## Proteins co-purifying with an RVxF-motif mutant of the Legionella effector Lpg1625 from mitochondria of human Flp-In T-REx 293 cells

Lpg1625 (LpPIP) is a Legionella pneumophila effector that anchors in the mitochondrial outer membrane through a C-terminal tail anchor. It normally binds protein phosphatase 1 (PP1) through an RVxF motif. Here a FLAG-tagged version with that motif disabled by point mutations (K17A/V19A, called RVxF-dead) was expressed in human Flp-In T-REx 293 cells by tetracycline induction. Mitochondria were isolated and immunoprecipitated with anti-FLAG, and the result was compared with the same pull-down from parental cells without the bait.

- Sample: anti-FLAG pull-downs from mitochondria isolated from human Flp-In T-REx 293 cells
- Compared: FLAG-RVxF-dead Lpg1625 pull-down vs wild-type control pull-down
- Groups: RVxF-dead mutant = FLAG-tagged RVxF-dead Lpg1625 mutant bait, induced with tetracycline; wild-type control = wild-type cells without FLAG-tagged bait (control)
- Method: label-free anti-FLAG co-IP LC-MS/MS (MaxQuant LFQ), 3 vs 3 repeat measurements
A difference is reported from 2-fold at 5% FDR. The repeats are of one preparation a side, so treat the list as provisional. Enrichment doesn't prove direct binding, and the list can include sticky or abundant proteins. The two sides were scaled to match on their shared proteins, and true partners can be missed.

Of 509 proteins compared, 19 were enriched.

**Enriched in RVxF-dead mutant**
- ATP synthase F(1) complex subunit beta, mitochondrial (ATP5F1B): 5.7-fold, 3/3 agree
- Cytochrome b-c1 complex subunit 2, mitochondrial (UQCRC2): 5.4-fold, 3/3 agree
- ATP synthase F(1) complex subunit alpha, mitochondrial (ATP5F1A): 5.4-fold, 3/3 agree
- MICOS complex subunit MIC60 (IMMT): 4.8-fold, 3/3 agree
- Non-selective voltage-gated ion channel VDAC3 (VDAC3): 4.5-fold, 3/3 agree
- Non-selective voltage-gated ion channel VDAC2 (VDAC2): 3.4-fold, 3/3 agree
- ATP synthase F(1) complex subunit gamma, mitochondrial (ATP5F1C): 3-fold, 2/2 agree
- Cytochrome c oxidase subunit 4 isoform 1, mitochondrial (COX4I1): 2.9-fold, 3/3 agree
- Cytochrome b-c1 complex subunit 1, mitochondrial (UQCRC1): 2.8-fold, 3/3 agree
- NADH-ubiquinone oxidoreductase 75 kDa subunit, mitochondrial (NDUFS1): 2.7-fold, 3/3 agree
- Erlin-2 (ERLIN2): 2.6-fold, 3/3 agree
- Stomatin-like protein 2, mitochondrial (STOML2): 2.5-fold, 3/3 agree
- Dolichyl-diphosphooligosaccharide--protein glycosyltransferase subunit DAD1 (DAD1): 2.5-fold, 2/2 agree
- Non-selective voltage-gated ion channel VDAC1 (VDAC1): 2.4-fold, 3/3 agree
- ADP/ATP translocase 3 (SLC25A6/SLC25A4): 2.3-fold, 3/3 agree
- Prohibitin 1 (PHB1): 2.2-fold, 3/3 agree
- Prohibitin-2 (PHB2): 2.1-fold, 3/3 agree
- MICOS complex subunit MIC19 (CHCHD3): 2.1-fold, 3/3 agree
- ADP/ATP translocase 2 (SLC25A5): 2.1-fold, 3/3 agree

PP1 catalytic subunits are not among the enriched proteins, consistent with the mutated motif no longer recruiting the phosphatase. The list is made up of abundant inner-membrane and cristae proteins, including ATP synthase F1 subunits, complex III core subunits, MICOS components and prohibitins, together with the VDACs and a few ER proteins. These most likely reflect membrane proteins that co-purify with a membrane-anchored bait from a crude mitochondrial fraction rather than specific binding partners. The three replicates per group are technical repeats from a single cell line, so they do not capture biological variation.